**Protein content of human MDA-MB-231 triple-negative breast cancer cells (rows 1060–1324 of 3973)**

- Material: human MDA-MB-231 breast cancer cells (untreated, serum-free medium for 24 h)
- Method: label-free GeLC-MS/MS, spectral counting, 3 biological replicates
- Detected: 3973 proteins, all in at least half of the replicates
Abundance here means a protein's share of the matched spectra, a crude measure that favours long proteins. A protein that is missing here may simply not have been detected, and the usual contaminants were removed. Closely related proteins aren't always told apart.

Protein SET (SET/SETSIP): 210 ppm; E3 ubiquitin-protein ligase TRIP12 (TRIP12): 210 ppm; Ubiquitin-conjugating enzyme E2 K (UBE2K): 210 ppm; Actin-like protein 6A (ACTL6A/ACTL6B): 210 ppm; Rab GDP dissociation inhibitor alpha (GDI1): 210 ppm; Rho GTPase-activating protein 1 (ARHGAP1): 210 ppm; Cell division cycle and apoptosis regulator protein 1 (CCAR1): 210 ppm; Heterogeneous nuclear ribonucleoprotein D-like (HNRNPDL): 210 ppm.
7-dehydrocholesterol reductase (DHCR7): 210 ppm; Small subunit processome component 20 homolog (UTP20): 210 ppm; GTPase-activating protein and VPS9 domain-containing protein 1 (GAPVD1): 210 ppm; Serine/threonine-protein kinase N1 (PKN1): 210 ppm; ATP-binding cassette sub-family D member 3 (ABCD3): 210 ppm; Large ribosomal subunit protein eL24 (RPL24): 210 ppm; Ubiquitin carboxyl-terminal hydrolase 39 (USP39): 210 ppm; High mobility group protein HMG-I/HMG-Y (HMGA1): 210 ppm.
AH receptor-interacting protein (AIP): 210 ppm; Proteasome subunit beta type-3 (PSMB3): 210 ppm; Protein NOXP20 (FAM114A1): 210 ppm; Sterol-4-alpha-carboxylate 3-dehydrogenase, decarboxylating (NSDHL): 210 ppm; Tumor protein D52 (TPD52): 210 ppm; Oxygen-dependent coproporphyrinogen-III oxidase, mitochondrial (CPOX): 210 ppm; 14-3-3 protein gamma (YWHAG): 210 ppm; Ubiquitin-protein ligase E3C (UBE3C): 210 ppm.
Ubiquitin carboxyl-terminal hydrolase isozyme L3 (UCHL3): 210 ppm; Interferon regulatory factor 2-binding protein 2 (IRF2BP2): 210 ppm; NADH dehydrogenase [ubiquinone] iron-sulfur protein 3, mitochondrial (NDUFS3): 210 ppm; Malectin (MLEC): 210 ppm; SAP domain-containing ribonucleoprotein (SARNP): 210 ppm; SPATS2-like protein (SPATS2L): 210 ppm; Arf-GAP with Rho-GAP domain, ANK repeat and PH domain-containing protein 1 (ARAP1): 210 ppm; Large ribosomal subunit protein uL29 (RPL35): 210 ppm.
La-related protein 4 (LARP4): 210 ppm; Adenosine kinase (ADK): 210 ppm; NHP2-like protein 1 (SNU13): 210 ppm; Tropomodulin-3 (TMOD3): 210 ppm; Pre-mRNA-processing factor 40 homolog A (PRPF40A): 210 ppm; Hippocalcin-like protein 1 (HPCAL1/HPCA): 210 ppm; SUN domain-containing protein 1 (SUN1): 210 ppm; DNA-directed RNA polymerase II subunit RPB1 (POLR2A): 210 ppm.
Chaperone Ric-8A (RIC8A): 210 ppm; Platelet-activating factor acetylhydrolase IB subunit alpha1 (PAFAH1B3): 210 ppm; Aflatoxin B1 aldehyde reductase member 2 (AKR7A2/AKR7L/AKR7A3): 210 ppm; Kynureninase (KYNU): 210 ppm; Tubulin-specific chaperone D (TBCD): 210 ppm; Putative divalent cation/proton antiporter TMEM165 (TMEM165): 210 ppm; UTP--glucose-1-phosphate uridylyltransferase (UGP2): 210 ppm; Ras GTPase-activating protein-binding protein 2 (G3BP2): 200 ppm.
Serine/threonine-protein kinase OSR1 (OXSR1): 200 ppm; E3 ubiquitin-protein ligase RNF213 (RNF213): 200 ppm; Kunitz-type protease inhibitor 2 (SPINT2): 200 ppm; Protein phosphatase methylesterase 1 (PPME1): 200 ppm; SNW domain-containing protein 1 (SNW1): 200 ppm; ATP-binding cassette sub-family F member 2 (ABCF2): 200 ppm; D-dopachrome decarboxylase (DDT/DDTL): 200 ppm; Nuclear pore complex protein Nup133 (NUP133): 200 ppm.
Sister chromatid cohesion protein PDS5 homolog B (PDS5B): 200 ppm; Ubiquitin-conjugating enzyme E2 L3 (UBE2L3/UBE2L5): 200 ppm; Ubiquitin carboxyl-terminal hydrolase 7 (USP7): 200 ppm; Hydroxysteroid dehydrogenase-like protein 2 (HSDL2): 200 ppm; Nuclear factor NF-kappa-B p100 subunit (NFKB2): 200 ppm; YTH domain-containing family protein 2 (YTHDF2): 200 ppm; Nucleolar protein 58 (NOP58): 200 ppm; Phosphoenolpyruvate carboxykinase [GTP], mitochondrial (PCK2/PCK1): 200 ppm.
Tight junction protein 1 (TJP1): 200 ppm; Hsc70-interacting protein (ST13/ST13P5/ST13P4): 200 ppm; N(G),N(G)-dimethylarginine dimethylaminohydrolase 1 (DDAH1): 200 ppm; NPC intracellular cholesterol transporter 2 (NPC2): 200 ppm; ATP-dependent RNA helicase DDX50 (DDX50): 200 ppm; Membrane-bound acylglycerophosphatidylinositol O-acyltransferase MBOAT7 (MBOAT7): 200 ppm; Asparagine synthetase [glutamine-hydrolyzing] (ASNS): 200 ppm; Scaffold protein ILK (ILK): 200 ppm.
Hepatocyte growth factor-regulated tyrosine kinase substrate (HGS): 200 ppm; UDP-glucose 4-epimerase (GALE): 200 ppm; Electron transfer flavoprotein subunit alpha, mitochondrial (ETFA): 200 ppm; WD repeat-containing protein 36 (WDR36): 200 ppm; Lysine-specific histone demethylase 1A (KDM1A): 200 ppm; DNA replication licensing factor MCM4 (MCM4/MCM8): 200 ppm; Importin subunit alpha-7 (KPNA6/KPNA5): 200 ppm; SWI/SNF complex subunit SMARCC2 (SMARCC2): 200 ppm.
Small nuclear ribonucleoprotein Sm D3 (SNRPD3): 200 ppm; Glutathione S-transferase Mu 3 (GSTM3): 200 ppm; Guanine nucleotide-binding protein G(I)/G(S)/G(T) subunit beta-2 (GNB2): 200 ppm; Elongation factor 1-beta (EEF1B2): 200 ppm; Bcl-2-associated transcription factor 1 (BCLAF1): 200 ppm; N-alpha-acetyltransferase 50 (NAA50): 200 ppm; Engulfment and cell motility protein 2 (ELMO2): 200 ppm; RNA-binding protein 12 (RBM12): 200 ppm.
Inosine triphosphate pyrophosphatase (ITPA): 200 ppm; Rho GTPase-activating protein 17 (ARHGAP17): 200 ppm; Syntaxin-7 (STX7): 200 ppm; Mitogen-activated protein kinase 1 (MAPK1): 200 ppm; Alpha-mannosidase 2 (MAN2A1): 200 ppm; Tubulin gamma-1 chain (TUBG1/TUBG2): 200 ppm; Vesicular integral-membrane protein VIP36 (LMAN2): 200 ppm; Beta-galactosidase (GLB1): 200 ppm.
Ras-related protein Rab-18 (RAB18): 190 ppm; eIF5-mimic protein 1 (BZW2): 190 ppm; Ubiquitin carboxyl-terminal hydrolase 24 (USP24): 190 ppm; Golgi resident protein GCP60 (ACBD3): 190 ppm; FAST kinase domain-containing protein 4 (TBRG4): 190 ppm; RNA-binding protein Raly (RALY): 190 ppm; 3-ketoacyl-CoA thiolase, mitochondrial (ACAA2): 190 ppm; Tubulin alpha-4A chain (TUBA4A): 190 ppm.
U4/U6 small nuclear ribonucleoprotein Prp4 (PRPF4): 190 ppm; 2',3'-cyclic-nucleotide 3'-phosphodiesterase (CNP): 190 ppm; Eukaryotic translation initiation factor 4E (EIF4E): 190 ppm; Proline-, glutamic acid- and leucine-rich protein 1 (PELP1): 190 ppm; Mitochondrial carrier homolog 2 (MTCH2): 190 ppm; 2,4-dienoyl-CoA reductase [(3E)-enoyl-CoA-producing], mitochondrial (DECR1): 190 ppm; Acidic leucine-rich nuclear phosphoprotein 32 family member E (ANP32E): 190 ppm; Mediator of DNA damage checkpoint protein 1 (MDC1): 190 ppm.
SEC23-interacting protein (SEC23IP): 190 ppm; Polypeptide N-acetylgalactosaminyltransferase 2 (GALNT2): 190 ppm; Adenylate kinase isoenzyme 1 (AK1/AK5): 190 ppm; mRNA turnover protein 4 homolog (MRTO4): 190 ppm; Nucleoredoxin (NXN): 190 ppm; RNA-binding protein FXR2 (FXR2): 190 ppm; Small ribosomal subunit protein eS21 (RPS21): 190 ppm; Glutaminase kidney isoform, mitochondrial (GLS): 190 ppm.
Ubiquitin-conjugating enzyme E2 variant 2 (UBE2V2): 190 ppm; Vesicle-associated membrane protein-associated protein B/C (VAPB): 190 ppm; Inositol monophosphatase 1 (IMPA1): 190 ppm; Ubiquitin carboxyl-terminal hydrolase 15 (USP15): 190 ppm; Endoplasmic reticulum resident protein 44 (ERP44): 190 ppm; Treacle protein (TCOF1): 190 ppm; MAP7 domain-containing protein 1 (MAP7D1): 190 ppm; Acyl-coenzyme A thioesterase 1 (ACOT1/ACOT2): 190 ppm.
AP-2 complex subunit mu (AP2M1): 190 ppm; Xaa-Pro dipeptidase (PEPD): 190 ppm; Double-stranded RNA-binding protein Staufen homolog 1 (STAU1): 190 ppm; Biliverdin reductase A (BLVRA): 190 ppm; Nuclear pore complex protein Nup88 (NUP88): 190 ppm; La-related protein 1 (LARP1/LARP1B): 190 ppm; WASH complex subunit 2A (WASHC2A): 190 ppm; Four and a half LIM domains protein 2 (FHL2): 190 ppm.
RNA-binding protein 4 (RBM4): 190 ppm; Sorcin (SRI): 190 ppm; Putative RNA-binding protein Luc7-like 2 (LUC7L2): 190 ppm; Poly(A) polymerase alpha (PAPOLA/PAPOLB): 190 ppm; Transcription elongation factor SPT5 (SUPT5H): 190 ppm; Deoxycytidine kinase (DCK): 190 ppm; TAR DNA-binding protein 43 (TARDBP): 190 ppm; Small ribosomal subunit protein uS8 (RPS15A): 190 ppm.
Large ribosomal subunit protein eL31 (RPL31): 190 ppm; Adenylosuccinate lyase (ADSL): 190 ppm; Nuclear pore complex protein Nup214 (NUP214): 190 ppm; Putative RNA-binding protein Luc7-like 1 (LUC7L): 190 ppm; Protein PML (PML): 190 ppm; Rabankyrin-5 (ANKFY1): 190 ppm; Palmitoyl-protein thioesterase ABHD10, mitochondrial (ABHD10): 190 ppm; SUN domain-containing protein 2 (SUN2): 190 ppm.
Deoxyuridine 5'-triphosphate nucleotidohydrolase, mitochondrial (DUT): 190 ppm; Serine/arginine-rich splicing factor 2 (SRSF2/SRSF8): 190 ppm; Anterior gradient protein 2 homolog (AGR2/AGR3): 180 ppm; cAMP-dependent protein kinase type I-alpha regulatory subunit (PRKAR1A): 180 ppm; Tubulin beta-2A chain (TUBB2A): 180 ppm; pre-rRNA 2'-O-ribose RNA methyltransferase FTSJ3 (FTSJ3): 180 ppm; Eukaryotic translation initiation factor 3 subunit H (EIF3H): 180 ppm; Large ribosomal subunit protein eL20 (RPL18A): 180 ppm.
Cleavage stimulation factor subunit 3 (CSTF3): 180 ppm; Retinol dehydrogenase 11 (RDH11): 180 ppm; cAMP-dependent protein kinase type II-alpha regulatory subunit (PRKAR2A): 180 ppm; Transducin beta-like protein 3 (TBL3): 180 ppm; Importin subunit alpha-3 (KPNA4): 180 ppm; KIF-binding protein (KIFBP): 180 ppm; Glycylpeptide N-tetradecanoyltransferase 1 (NMT1): 180 ppm; Large ribosomal subunit protein uL5 (RPL11): 180 ppm.
Protein SON (SON): 180 ppm; Eukaryotic translation initiation factor 3 subunit J (EIF3J): 180 ppm; RelA-associated inhibitor (PPP1R13L): 180 ppm; Mitotic checkpoint protein BUB3 (BUB3): 180 ppm; Rho guanine nucleotide exchange factor 18 (ARHGEF18): 180 ppm; Low molecular weight phosphotyrosine protein phosphatase (ACP1): 180 ppm; Protein canopy homolog 2 (CNPY2): 180 ppm; MICOS complex subunit MIC19 (CHCHD3): 180 ppm.
Putative hydrolase DDAH2 (DDAH2): 180 ppm; Protein transport protein Sec24B (SEC24B): 180 ppm; Pumilio homolog 3 (PUM3): 180 ppm; Mitochondrial import inner membrane translocase subunit TIM44 (TIMM44): 180 ppm; Golgin subfamily A member 2 (GOLGA2): 180 ppm; DnaJ homolog subfamily C member 13 (DNAJC13): 180 ppm; N-acylneuraminate cytidylyltransferase (CMAS): 180 ppm; Immunity-related GTPase family Q protein (IRGQ): 180 ppm.
Ferritin light chain (FTL): 180 ppm; Cytochrome c oxidase subunit 4 isoform 1, mitochondrial (COX4I1): 180 ppm; Large ribosomal subunit protein P1 (RPLP1): 180 ppm; Catechol O-methyltransferase (COMT): 180 ppm; Adenine phosphoribosyltransferase (APRT): 180 ppm; Peptidyl-prolyl cis-trans isomerase NIMA-interacting 1 (PIN1/PIN1P1): 180 ppm; Zinc finger protein 185 (ZNF185): 180 ppm; Ribosomal RNA processing protein 1 homolog B (RRP1B): 180 ppm.
Dolichyl-diphosphooligosaccharide--protein glycosyltransferase subunit STT3A (STT3A): 180 ppm; Guanine nucleotide-binding protein-like 3 (GNL3): 180 ppm; Leucine-rich repeat-containing protein 40 (LRRC40): 180 ppm; Nuclear cap-binding protein subunit 1 (NCBP1): 180 ppm; ADP-ribosylation factor-like protein 8B (ARL8B): 180 ppm; WD40 repeat-containing protein SMU1 (SMU1): 180 ppm; ATP-dependent DNA helicase Q1 (RECQL): 180 ppm; Isocitrate dehydrogenase [NAD] subunit alpha, mitochondrial (IDH3A): 180 ppm.
Hypoxanthine-guanine phosphoribosyltransferase (HPRT1): 180 ppm; Laminin subunit beta-1 (LAMB1): 180 ppm; Probable ATP-dependent RNA helicase DDX23 (DDX23): 180 ppm; Vesicle-associated membrane protein 3 (VAMP3): 180 ppm; Pescadillo homolog (PES1): 180 ppm; Proteasome subunit beta type-5 (PSMB5): 180 ppm; Large ribosomal subunit protein eL22 (RPL22): 180 ppm; COP9 signalosome complex subunit 6 (COPS6): 180 ppm.
DnaJ homolog subfamily C member 3 (DNAJC3): 180 ppm; S-formylglutathione hydrolase (ESD): 180 ppm; Echinoderm microtubule-associated protein-like 4 (EML4): 180 ppm; Transcription factor A, mitochondrial (TFAM): 180 ppm; Cullin-2 (CUL2): 180 ppm; Eukaryotic initiation factor 4A-II (EIF4A2): 180 ppm; Brefeldin A-inhibited guanine nucleotide-exchange protein 2 (ARFGEF2): 180 ppm; Actin-related protein 2/3 complex subunit 1A (ARPC1A): 180 ppm.
V-type proton ATPase subunit B, brain isoform (ATP6V1B2): 180 ppm; Peptidyl-prolyl cis-trans isomerase FKBP1A (FKBP1A): 180 ppm; Glyoxylate reductase/hydroxypyruvate reductase (GRHPR): 180 ppm; SUMO-conjugating enzyme UBC9 (UBE2I): 180 ppm; Probable E3 ubiquitin-protein ligase IRF2BPL (IRF2BPL): 180 ppm; PALM2-AKAP2 fusion protein (PALM2AKAP2): 170 ppm; Phosphomevalonate kinase (PMVK): 170 ppm; GTP-binding protein 4 (GTPBP4): 170 ppm.
Signal recognition particle receptor subunit beta (SRPRB): 170 ppm; Histone-binding protein RBBP4 (RBBP4): 170 ppm; Nuclear RNA export factor 1 (NXF1): 170 ppm; ATP-dependent RNA helicase DDX24 (DDX24): 170 ppm; Cofilin-2 (CFL2): 170 ppm; RNA-binding protein RO60 (RO60): 170 ppm; Secernin-1 (SCRN1): 170 ppm; Translation initiation factor eIF2B subunit delta (EIF2B4): 170 ppm.
Annexin A4 (ANXA4): 170 ppm; TGF-beta receptor type-2 (TGFBR2): 170 ppm; Exosome RNA helicase MTR4 (MTREX): 170 ppm; Golgin subfamily A member 3 (GOLGA3): 170 ppm; Rab3 GTPase-activating protein catalytic subunit (RAB3GAP1): 170 ppm; CD59 glycoprotein (CD59): 170 ppm; Cleavage and polyadenylation specificity factor subunit 6 (CPSF6): 170 ppm; Double-strand break repair protein MRE11 (MRE11): 170 ppm.
Eukaryotic translation elongation factor 1 epsilon-1 (EEF1E1): 170 ppm; MYG1 exonuclease (MYG1): 170 ppm; Cullin-5 (CUL5): 170 ppm; Amyloid-beta precursor protein (APP): 170 ppm; Pre-mRNA-splicing factor ATP-dependent RNA helicase DHX16 (DHX16): 170 ppm; Cytochrome b-c1 complex subunit Rieske, mitochondrial (UQCRFS1/UQCRFS1P1): 170 ppm; Microsomal glutathione S-transferase 1 (MGST1): 170 ppm; Programmed cell death protein 5 (PDCD5): 170 ppm.
GTP-binding protein Rheb (RHEB): 170 ppm; Serine/threonine-protein kinase MRCK beta (CDC42BPB): 170 ppm; Receptor-type tyrosine-protein phosphatase eta (PTPRJ): 170 ppm; CCR4-NOT transcription complex subunit 9 (CNOT9): 170 ppm; Nicastrin (NCSTN): 170 ppm; Interleukin-18 (IL18): 170 ppm; Retinoic acid-induced protein 3 (GPRC5A): 170 ppm; Vacuolar protein sorting-associated protein 29 (VPS29): 170 ppm.
E3 ubiquitin-protein ligase BRE1B (RNF40): 170 ppm; GrpE protein homolog 1, mitochondrial (GRPEL1): 170 ppm; SUMO-activating enzyme subunit 2 (UBA2): 170 ppm; Protein mago nashi homolog 2 (MAGOHB): 170 ppm; Alpha-adducin (ADD1/ADD2): 170 ppm; Coiled-coil domain-containing protein 124 (CCDC124): 170 ppm; NAD(P)H-hydrate epimerase (NAXE): 170 ppm; (E3-independent) E2 ubiquitin-conjugating enzyme (UBE2O): 170 ppm.
PRKC apoptosis WT1 regulator protein (PAWR): 170 ppm.